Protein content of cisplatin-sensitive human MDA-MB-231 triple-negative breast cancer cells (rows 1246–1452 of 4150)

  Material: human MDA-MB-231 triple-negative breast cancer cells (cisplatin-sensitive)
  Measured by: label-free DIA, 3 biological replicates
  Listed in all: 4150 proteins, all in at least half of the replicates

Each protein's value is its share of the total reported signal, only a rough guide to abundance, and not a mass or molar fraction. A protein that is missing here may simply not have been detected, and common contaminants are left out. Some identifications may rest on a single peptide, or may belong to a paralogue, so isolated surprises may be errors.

| Gene name | Accession | Name | Share (ppm) |
| --- | --- | --- | --- |
| STRN | O43815 | Striatin | 100 |
| VPS36 | Q86VN1 | Vacuolar protein-sorting-associated protein 36 | 100 |
| PGAM5 | Q96HS1 | Serine/threonine-protein phosphatase PGAM5, mitochondrial | 100 |
| PGRMC1 | O00264 | Membrane-associated progesterone receptor component 1 | 100 |
| LSM4 | Q9Y4Z0 | U6 snRNA-associated Sm-like protein LSm4 | 100 |
| ARF6 | P62330 | ADP-ribosylation factor 6 | 100 |
| NSA2 | O95478 | Ribosome biogenesis protein NSA2 homolog | 100 |
| IDH3G | P51553 | Isocitrate dehydrogenase [NAD] subunit gamma, mitochondrial | 100 |
| EHD2 | Q9NZN4 | EH domain-containing protein 2 | 100 |
| SNRPE | P62304 | Small nuclear ribonucleoprotein E | 100 |
| MAGT1 | Q9H0U3 | Dolichyl-diphosphooligosaccharide--protein glycosyltransferase subunit MAGT1 | 100 |
| SNRPB2 | P08579 | U2 small nuclear ribonucleoprotein B'' | 100 |
| SPTLC2 | O15270 | Serine palmitoyltransferase 2 | 100 |
| PSMD12 | O00232 | 26S proteasome non-ATPase regulatory subunit 12 | 100 |
| CTSD | P07339 | Cathepsin D | 100 |
| PUS1 | Q9Y606 | Pseudouridylate synthase 1 homolog | 100 |
| TBC1D15 | Q8TC07 | TBC1 domain family member 15 | 100 |
| PIP4P2 | Q8N4L2 | Type 2 phosphatidylinositol 4,5-bisphosphate 4-phosphatase | 100 |
| CWC15 | Q9P013 | Spliceosome-associated protein CWC15 homolog | 100 |
| GMDS | O60547 | GDP-mannose 4,6 dehydratase | 100 |
| MRPL9 | Q9BYD2 | Large ribosomal subunit protein bL9m | 100 |
| DUS3L | Q96G46 | tRNA-dihydrouridine(47) synthase [NAD(P)(+)]-like | 99 |
| SLC3A2 | P08195 | Amino acid transporter heavy chain SLC3A2 | 99 |
| GRN | P28799 | Progranulin | 99 |
| TSN | Q15631 | Translin | 99 |
| SUGT1 | Q9Y2Z0 | Protein SGT1 homolog | 99 |
| CISD2 | Q8N5K1 | CDGSH iron-sulfur domain-containing protein 2 | 99 |
| BAK1 | Q16611 | Bcl-2 homologous antagonist/killer | 99 |
| SNX6 | Q9UNH7 | Sorting nexin-6 | 99 |
| TJP1 | Q07157 | Tight junction protein 1 | 99 |
| TPM1 | P09493 | Tropomyosin alpha-1 chain | 99 |
| USP10 | Q14694 | Ubiquitin carboxyl-terminal hydrolase 10 | 98 |
| FARSB | Q9NSD9 | Phenylalanine--tRNA ligase beta subunit | 98 |
| NCLN | Q969V3 | BOS complex subunit NCLN | 98 |
| CUL1 | Q13616 | Cullin-1 | 98 |
| PYCR1 | P32322 | Pyrroline-5-carboxylate reductase 1, mitochondrial | 98 |
| EHD4 | Q9H223 | EH domain-containing protein 4 | 98 |
| ARL3 | P36405 | ADP-ribosylation factor-like protein 3 | 98 |
| WHAMMP3 | Q1A5X7 | Putative WASP homolog-associated protein with actin, membranes and microtubules-like protein 1 | 98 |
| NUP50 | Q9UKX7 | Nuclear pore complex protein Nup50 | 98 |
| PLCB3 | Q01970 | 1-phosphatidylinositol 4,5-bisphosphate phosphodiesterase beta-3 | 97 |
| CHMP5 | Q9NZZ3 | Charged multivesicular body protein 5 | 97 |
| LAMB1 | P07942 | Laminin subunit beta-1 | 97 |
| SSR3 | Q9UNL2 | Translocon-associated protein subunit gamma | 97 |
| RAB8A | P61006 | Ras-related protein Rab-8A | 97 |
| SEC22B | O75396 | Vesicle-trafficking protein SEC22b | 97 |
| CAP1 | Q01518 | Adenylyl cyclase-associated protein 1 | 97 |
| VAPB | O95292 | Vesicle-associated membrane protein-associated protein B/C | 97 |
| PBK | Q96KB5 | Lymphokine-activated killer T-cell-originated protein kinase | 97 |
| VPS4B | O75351 | Vacuolar protein sorting-associated protein 4B | 97 |
| XPO5 | Q9HAV4 | Exportin-5 | 96 |
| MTARC2 | Q969Z3 | Mitochondrial amidoxime reducing component 2 | 96 |
| LPP | Q93052 | Lipoma-preferred partner | 96 |
| SAR1B | Q9Y6B6 | Small COPII coat GTPase SAR1B | 96 |
| SEPTIN8 | Q92599 | Septin-8 | 96 |
| PLOD2 | O00469 | Procollagen-lysine,2-oxoglutarate 5-dioxygenase 2 | 96 |
| ALDH1L2 | Q3SY69 | Mitochondrial 10-formyltetrahydrofolate dehydrogenase | 96 |
| NAE1 | Q13564 | NEDD8-activating enzyme E1 regulatory subunit | 96 |
| LRPPRC | P42704 | Leucine-rich PPR motif-containing protein, mitochondrial | 96 |
| GORASP2 | Q9H8Y8 | Golgi reassembly-stacking protein 2 | 96 |
| LIG1 | P18858 | DNA ligase 1 | 96 |
| ARHGAP1 | Q07960 | Rho GTPase-activating protein 1 | 96 |
| LAMTOR1 | Q6IAA8 | Ragulator complex protein LAMTOR1 | 96 |
| ARL8A | Q96BM9 | ADP-ribosylation factor-like protein 8A | 96 |
| CASP6 | P55212 | Caspase-6 | 96 |
| MLEC | Q14165 | Malectin | 96 |
| TNPO3 | Q9Y5L0 | Transportin-3 | 95 |
| SAMHD1 | Q9Y3Z3 | Deoxynucleoside triphosphate triphosphohydrolase SAMHD1 | 95 |
| HIP1 | O00291 | Huntingtin-interacting protein 1 | 95 |
| ISYNA1 | Q9NPH2 | Inositol-3-phosphate synthase 1 | 95 |
| PPFIBP1 | Q86W92 | Liprin-beta-1 | 95 |
| IRF2BPL | Q9H1B7 | Probable E3 ubiquitin-protein ligase IRF2BPL | 95 |
| NAP1L4 | Q99733 | Nucleosome assembly protein 1-like 4 | 95 |
| KPNA3 | O00505 | Importin subunit alpha-4 | 95 |
| FHL3 | Q13643 | Four and a half LIM domains protein 3 | 95 |
| AP1G1 | O43747 | AP-1 complex subunit gamma-1 | 95 |
| COPS7A | Q9UBW8 | COP9 signalosome complex subunit 7a | 95 |
| SRP54 | P61011 | Signal recognition particle subunit SRP54 | 95 |
| ANKRD17 | O75179 | Ankyrin repeat domain-containing protein 17 | 94 |
| COPS2 | P61201 | COP9 signalosome complex subunit 2 | 94 |
| PRKAA1 | Q13131 | 5'-AMP-activated protein kinase catalytic subunit alpha-1 | 94 |
| DNAJC7 | Q99615 | DnaJ homolog subfamily C member 7 | 94 |
| GINS2 | Q9Y248 | DNA replication complex GINS protein PSF2 | 94 |
| DCLK1 | O15075 | Serine/threonine-protein kinase DCLK1 | 94 |
| MOB2 | Q70IA6 | MOB kinase activator 2 | 94 |
| EEA1 | Q15075 | Early endosome antigen 1 | 94 |
| PTPN11 | Q06124 | Tyrosine-protein phosphatase non-receptor type 11 | 94 |
| ACO1 | P21399 | Cytoplasmic aconitate hydratase | 94 |
| RRM1 | P23921 | Ribonucleoside-diphosphate reductase large subunit | 94 |
| PHF5A | Q7RTV0 | PHD finger-like domain-containing protein 5A | 94 |
| HMGN2 | P05204 | Non-histone chromosomal protein HMG-17 | 93 |
| PCNP | Q8WW12 | PEST proteolytic signal-containing nuclear protein | 93 |
| PSMD9 | O00233 | 26S proteasome non-ATPase regulatory subunit 9 | 93 |
| METAP1 | P53582 | Methionine aminopeptidase 1 | 93 |
| RRP1 | P56182 | Ribosomal RNA processing protein 1 homolog A | 93 |
| APPL1 | Q9UKG1 | DCC-interacting protein 13-alpha | 93 |
| CBX5 | P45973 | Chromobox protein homolog 5 | 93 |
| SH3GLB1 | Q9Y371 | Endophilin-B1 | 92 |
| AGPS | O00116 | Alkyldihydroxyacetonephosphate synthase, peroxisomal | 92 |
| EPB41L2 | O43491 | Band 4.1-like protein 2 | 92 |
| WARS1 | P23381 | Tryptophan--tRNA ligase, cytoplasmic | 92 |
| FTSJ3 | Q8IY81 | pre-rRNA 2'-O-ribose RNA methyltransferase FTSJ3 | 92 |
| GPX8 | Q8TED1 | Probable glutathione peroxidase 8 | 92 |
| TMEM43 | Q9BTV4 | Transmembrane protein 43 | 92 |
| TPP2 | P29144 | Tripeptidyl-peptidase 2 | 92 |
| STX12 | Q86Y82 | Syntaxin-12 | 92 |
| USP36 | Q9P275 | Ubiquitin carboxyl-terminal hydrolase 36 | 92 |
| SNRNP40 | Q96DI7 | U5 small nuclear ribonucleoprotein 40 kDa protein | 92 |
| DNM1 | Q05193 | Dynamin-1 | 92 |
| ADK | P55263 | Adenosine kinase | 92 |
| UQCR10 | Q9UDW1 | Cytochrome b-c1 complex subunit 9 | 92 |
| SMAD2 | Q15796 | Mothers against decapentaplegic homolog 2 | 91 |
| PRPF40A | O75400 | Pre-mRNA-processing factor 40 homolog A | 91 |
| DYNLT1 | P63172 | Dynein light chain Tctex-type 1 | 91 |
| GPD2 | P43304 | Glycerol-3-phosphate dehydrogenase, mitochondrial | 91 |
| UBA3 | Q8TBC4 | NEDD8-activating enzyme E1 catalytic subunit | 91 |
| DCTN1 | Q14203 | Dynactin subunit 1 | 91 |
| PPP2R5D | Q14738 | Serine/threonine-protein phosphatase 2A 56 kDa regulatory subunit delta isoform | 91 |
| CHMP1A | Q9HD42 | Charged multivesicular body protein 1a | 91 |
| COPS5 | Q92905 | COP9 signalosome complex subunit 5 | 91 |
| ISOC1 | Q96CN7 | Isochorismatase domain-containing protein 1 | 91 |
| ACADL | P28330 | Long-chain specific acyl-CoA dehydrogenase, mitochondrial | 91 |
| ACACB | O00763 | Acetyl-CoA carboxylase 2 | 90 |
| GRB2 | P62993 | Growth factor receptor-bound protein 2 | 90 |
| SUPT5H | O00267 | Transcription elongation factor SPT5 | 90 |
| COL1A2 | P08123 | Collagen alpha-2(I) chain | 90 |
| UQCRB | P14927 | Cytochrome b-c1 complex subunit 7 | 90 |
| NFYB | P25208 | Nuclear transcription factor Y subunit beta | 90 |
| SUOX | P51687 | Sulfite oxidase, mitochondrial | 90 |
| LRRK1 | Q38SD2 | Leucine-rich repeat serine/threonine-protein kinase 1 | 90 |
| ZCCHC8 | Q6NZY4 | Zinc finger CCHC domain-containing protein 8 | 89 |
| ANO6 | Q4KMQ2 | Anoctamin-6 | 89 |
| LIMS1 | P48059 | LIM and senescent cell antigen-like-containing domain protein 1 | 89 |
| ENY2 | Q9NPA8 | Transcription and mRNA export factor ENY2 | 89 |
| PRPF6 | O94906 | Pre-mRNA-processing factor 6 | 89 |
| RAB5A | P20339 | Ras-related protein Rab-5A | 89 |
| CDK2AP1/CDK2AP2 | O14519 | Cyclin-dependent kinase 2-associated protein 1 | 89 |
| FAF2 | Q96CS3 | FAS-associated factor 2 | 89 |
| SCFD1 | Q8WVM8 | Sec1 family domain-containing protein 1 | 89 |
| RFC4 | P35249 | Replication factor C subunit 4 | 89 |
| OAT | P04181 | Ornithine aminotransferase, mitochondrial | 89 |
| U2SURP | O15042 | U2 snRNP-associated SURP motif-containing protein | 89 |
| NUB1 | Q9Y5A7 | NEDD8 ultimate buster 1 | 88 |
| TM9SF4 | Q92544 | Transmembrane 9 superfamily member 4 | 88 |
| ACSL1 | P33121 | Long-chain-fatty-acid--CoA ligase 1 | 88 |
| NUP98 | P52948 | Nuclear pore complex protein Nup98-Nup96 | 88 |
| EIF2A | Q9BY44 | Eukaryotic translation initiation factor 2A | 88 |
| KRR1 | Q13601 | KRR1 small subunit processome component homolog | 88 |
| OGA | O60502 | Protein O-GlcNAcase | 88 |
| SEC24C | P53992 | Protein transport protein Sec24C | 88 |
| POLR2L | P62875 | DNA-directed RNA polymerases I, II, and III subunit RPABC5 | 88 |
| CPSF7 | Q8N684 | Cleavage and polyadenylation specificity factor subunit 7 | 88 |
| ARL6IP1 | Q15041 | ADP-ribosylation factor-like protein 6-interacting protein 1 | 88 |
| SBDS | Q9Y3A5 | Ribosome maturation protein SBDS | 88 |
| PPP1CC | P36873 | Serine/threonine-protein phosphatase PP1-gamma catalytic subunit | 87 |
| POLE3 | Q9NRF9 | DNA polymerase epsilon subunit 3 | 87 |
| SMC3 | Q9UQE7 | Structural maintenance of chromosomes protein 3 | 87 |
| GATAD2B | Q8WXI9 | Transcriptional repressor p66-beta | 87 |
| CPNE1 | Q99829 | Copine-1 | 87 |
| PEPD | P12955 | Xaa-Pro dipeptidase | 87 |
| HUWE1 | Q7Z6Z7 | E3 ubiquitin-protein ligase HUWE1 | 87 |
| UBR2 | Q8IWV8 | E3 ubiquitin-protein ligase UBR2 | 87 |
| PRMT3 | O60678 | Protein arginine N-methyltransferase 3 | 87 |
| VBP1 | P61758 | Prefoldin subunit 3 | 87 |
| DDX42 | Q86XP3 | ATP-dependent RNA helicase DDX42 | 87 |
| CYB5R3 | P00387 | NADH-cytochrome b5 reductase 3 | 87 |
| ARHGAP17 | Q68EM7 | Rho GTPase-activating protein 17 | 87 |
| TBL1X | O60907 | F-box-like/WD repeat-containing protein TBL1X | 86 |
| RAD21 | O60216 | Double-strand-break repair protein rad21 homolog | 86 |
| NAMPT | P43490 | Nicotinamide phosphoribosyltransferase | 86 |
| NDUFS4 | O43181 | NADH dehydrogenase [ubiquinone] iron-sulfur protein 4, mitochondrial | 86 |
| UBL4A | P11441 | Ubiquitin-like protein 4A | 86 |
| AP1M1 | Q9BXS5 | AP-1 complex subunit mu-1 | 86 |
| ACAA2 | P42765 | 3-ketoacyl-CoA thiolase, mitochondrial | 86 |
| TGM7 | Q96PF1 | Protein-glutamine gamma-glutamyltransferase Z | 86 |
| IGF2BP3 | O00425 | Insulin-like growth factor 2 mRNA-binding protein 3 | 86 |
| UGGT1 | Q9NYU2 | UDP-glucose:glycoprotein glucosyltransferase 1 | 85 |
| PRPF4 | O43172 | U4/U6 small nuclear ribonucleoprotein Prp4 | 85 |
| BMS1 | Q14692 | Ribosome biogenesis protein BMS1 homolog | 85 |
| SMARCE1 | Q969G3 | SWI/SNF-related matrix-associated actin-dependent regulator of chromatin subfamily E member 1 | 85 |
| SMU1 | Q2TAY7 | WD40 repeat-containing protein SMU1 | 85 |
| SNRPC | P09234 | U1 small nuclear ribonucleoprotein C | 85 |
| SRSF11 | Q05519 | Serine/arginine-rich splicing factor 11 | 85 |
| GFM1 | Q96RP9 | Elongation factor G, mitochondrial | 85 |
| MAP2K3 | P46734 | Dual specificity mitogen-activated protein kinase kinase 3 | 85 |
| MBNL1 | Q9NR56 | Muscleblind-like protein 1 | 85 |
| HNRNPUL1 | Q9BUJ2 | Heterogeneous nuclear ribonucleoprotein U-like protein 1 | 84 |
| FKBP9 | O95302 | Peptidyl-prolyl cis-trans isomerase FKBP9 | 84 |
| GLA | P06280 | Alpha-galactosidase A | 84 |
| BPNT1 | O95861 | 3'(2'),5'-bisphosphate nucleotidase 1 | 84 |
| SEC11A | P67812 | Signal peptidase complex catalytic subunit SEC11A | 84 |
| ZNF638 | Q14966 | Zinc finger protein 638 | 84 |
| CHORDC1 | Q9UHD1 | Cysteine and histidine-rich domain-containing protein 1 | 84 |
| FDXR | P22570 | NADPH:adrenodoxin oxidoreductase, mitochondrial | 84 |
| BAG2 | O95816 | BAG family molecular chaperone regulator 2 | 84 |
| UBE4B | O95155 | Ubiquitin conjugation factor E4 B | 84 |
| SLC25A13 | Q9UJS0 | Electrogenic aspartate/glutamate antiporter SLC25A13, mitochondrial | 84 |
| PPIH | O43447 | Peptidyl-prolyl cis-trans isomerase H | 84 |
| MAK16 | Q9BXY0 | Protein MAK16 homolog | 84 |
| CYP51A1 | Q16850 | Lanosterol 14-alpha demethylase | 83 |
| GLIPR2 | Q9H4G4 | Golgi-associated plant pathogenesis-related protein 1 | 83 |
| CDC34 | P49427 | Ubiquitin-conjugating enzyme E2 R1 | 83 |
| CARM1 | Q86X55 | Histone-arginine methyltransferase CARM1 | 83 |
| WDR82 | Q6UXN9 | WD repeat-containing protein 82 | 83 |
| GMPPB | Q9Y5P6 | Mannose-1-phosphate guanylyltransferase catalytic subunit beta | 83 |
| DDI2 | Q5TDH0 | Protein DDI1 homolog 2 | 83 |
| GRWD1 | Q9BQ67 | Glutamate-rich WD repeat-containing protein 1 | 83 |